# TG 52:7

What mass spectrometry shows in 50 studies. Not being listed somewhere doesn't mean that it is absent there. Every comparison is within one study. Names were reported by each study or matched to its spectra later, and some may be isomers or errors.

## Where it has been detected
blood plasma (Homo sapiens)	11 studies
liver (Mus musculus)	6 studies
blood serum (Homo sapiens)	5 studies
blood plasma (Mus musculus)	4 studies
feces (Homo sapiens)	3 studies
sciatic nerve (Mus musculus)	3 studies
subcutaneous adipose tissue (Homo sapiens)	2 studies
skeletal muscle (Mus musculus)	2 studies
blood plasma (Rattus norvegicus)	2 studies
eggs (Aedes albopictus)	1 study
dried blood spots (Homo sapiens)	1 study
GSC 8-11 cells (Homo sapiens)	1 study
BT-549 cells (Homo sapiens)	1 study
visceral adipose tissue (Homo sapiens)	1 study
BE(2) cells (Homo sapiens)	1 study
CHLA-122 cells (Homo sapiens)	1 study
CHLA-15 cells (Homo sapiens)	1 study
hepatocytes (Homo sapiens)	1 study
thyroid (Homo sapiens)	1 study
aortic valve (Homo sapiens)	1 study
Hep3B cells (Homo sapiens)	1 study
dorsal root ganglion (Mus musculus)	1 study
epididymal adipose tissue (Mus musculus)	1 study
cerebral cortex (Mus musculus)	1 study
kidney (Mus musculus)	1 study
lung airways (Mus musculus)	1 study
blood serum (Mus musculus)	1 study
inguinal adipose tissue (Mus musculus)	1 study
perigonadal adipose tissue (Mus musculus)	1 study
mPDAC1 cells (Mus musculus)	1 study
pancreatic cancer cells (Mus musculus)	1 study
supraspinatus muscle (Rattus norvegicus)	1 study
distal colon (Rattus norvegicus)	1 study
blood serum (Rattus norvegicus)	1 study
gastrocnemius muscle (Rattus norvegicus)	1 study
kidney (Rattus norvegicus)	1 study
lung (Rattus norvegicus)	1 study
liver (Rattus norvegicus)	1 study

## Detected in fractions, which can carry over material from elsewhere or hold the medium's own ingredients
blood plasma, lipoprotein fractions (Mus musculus)	1 study

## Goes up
calcific vs mildly diseased section [bicuspid aortic valve tissue from male patients with fibro-calcific aortic valve disease]: 3.9x (n=4)
enteral nutrition diet vs omnivore diet, day 5 [blood plasma of healthy adult volunteers]: 1.8x (n=9)
trans vs cis unsaturated high-fat diet [blood plasma of Ldlr-/- mice fed a high-fat diet enriched in trans unsaturated fatty acids vs blood plasma of Ldlr-/- mice fed a high-fat diet enriched in cis unsaturated fatty acids]: 2.3x (n=10)
eleostearic acid (25 µM, 8 h) vs vehicle, both with non-targeting siRNA [human BT-549 breast cancer cells]: 100x (n=3)
eleostearic acid (25 µM, 8 h) vs vehicle, both with ACSL1 siRNA [human BT-549 breast cancer cells]: 68x (n=3)
fish oil vs control [colon of rats]: 13x (n=3)
fish oil vs no fish oil, both with AOM [colon of rats]: 8.8x (n=3)
fish oil vs no fish oil, without tumor [distal colon of rats]: 11x (n=3)
fish oil vs no fish oil, with tumor [distal colon of rats]: 16x (n=3)
high-fat diet vs control diet, at 16 weeks [dorsal root ganglia of male C57BL/6 mice]: 5.1x (n=10)
high-fat diet vs control diet, at 24 weeks [dorsal root ganglia of male C57BL/6 mice]: 3.7x (n=10)
maternal high-fat diet vs maternal control diet, offspring on control diet [liver of adult male C57BL/6 mice]: 6.4x (n=5)
trans-fatty-acid vs cis-fatty-acid high-fat diet [liver of Ldlr-/- mice]: 1.8x (n=10)
alpha-eleostearic acid (50 uM, 24 h) vs vehicle, in RPMI [mouse pancreatic ductal adenocarcinoma mPDAC1 cells cultured in RPMI]: 31x (n=3)
alpha-eleostearic acid (50 uM, 24 h) vs vehicle, in TIFM [mouse pancreatic ductal adenocarcinoma mPDAC1 cells cultured in tumor interstitial fluid medium (TIFM)]: 120x (n=3)
alpha-eleostearic acid (50 uM, 24 h) vs vehicle, in TIFM plus arginine [mouse pancreatic ductal adenocarcinoma mPDAC1 cells cultured in TIFM supplemented with arginine (1.149 mM)]: 49x (n=3)
tung oil-BSA vs fatty acid-free BSA, cells in RPMI [mouse mPDAC1 pancreatic cancer cells cultured in RPMI]: 7.9x (n=3)
tung oil-BSA vs fatty acid-free BSA, cells in TIFM [mouse mPDAC1 pancreatic cancer cells cultured in TIFM (tumor interstitial fluid medium)]: 12x (n=3)
db/db diabetic vs db/m control [sciatic nerve of mice]: 1.9x (n=10)
obese vs lean, subcutaneous depot [subcutaneous white adipose tissue pools from humans]: 3x (n=3)
10 days after rotator cuff tear vs before tear [left supraspinatus muscle of rats]: 7.7x (n=5)
30 days after rotator cuff tear vs before tear [left supraspinatus muscle of rats]: 8.9x (n=5)
60 days after rotator cuff tear vs before tear [left supraspinatus muscle of rats]: 27x (n=5)
obese vs lean, visceral depot [visceral white adipose tissue pools from humans]: 1.8x (n=3)

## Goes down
6 months vs baseline on the Ornish diet [plasma of obese postmenopausal breast cancer survivors on the Ornish diet weight-loss program]: 1.7x (n=10)
1 month vs baseline on the South Beach diet [plasma of obese postmenopausal breast cancer survivors on the South Beach diet weight-loss program]: 2x (n=10)
high-fat diet with placebo vs chow diet [plasma of C57BL/6J mice from Jackson Laboratory]: 21x (n=3)
high-fat diet with placebo vs chow diet [plasma of 129S1/SvImJ mice from Jackson Laboratory]: 37x (n=4)
high-fat diet with placebo vs chow diet [plasma of 129S6/SvEvTac mice from Taconic Farms]: 110x (n=4)
myriocin vs no myriocin, both on trans-unsaturated high-fat diet [blood plasma of Ldlr-/- mice fed a high-fat diet enriched in trans unsaturated fatty acids]: 1.6x (n=10)
fasted vs fed in TgL mice after tamoxifen [serum of adult mice]: 2.1x (n=4)
diet reversal to 10% fat vs continued high-fat diet, at 24 weeks [dorsal root ganglia of male C57BL/6 mice]: 3.3x (n=10)
diet reversal to 10% fat vs continued high-fat diet, both with streptozotocin, at 24 weeks [dorsal root ganglia of male C57BL/6 mice]: 3.3x (n=10)
diabetes vs non-diabetic controls [dried blood spots from older men]: 1.6x (n=5)
aged (112 weeks) vs young (8 weeks) [liver of male C57BL/6J mice]: 2.1x (n=5)
macrophage Hif1a knockout vs wild type, maternal high-fat diet and control diet for offspring [liver of adult male C57BL/6 mice]: 11x (n=5)
lipid-depleted vs lipid-replete serum, in RPMI [KrasG12D; Trp53-null mouse pancreatic ductal adenocarcinoma cells (mPDAC1) cultured in RPMI-1640]: 13x (n=3)
lipid-depleted vs lipid-replete serum, in TIFM [KrasG12D; Trp53-null mouse pancreatic ductal adenocarcinoma cells (mPDAC1) cultured in TIFM]: 22x (n=3)
lipid-depleted vs lipid-replete serum, in TIFM + arginine [KrasG12D; Trp53-null mouse pancreatic ductal adenocarcinoma cells (mPDAC1) cultured in TIFM supplemented with 1.149 mM arginine]: 11x (n=3)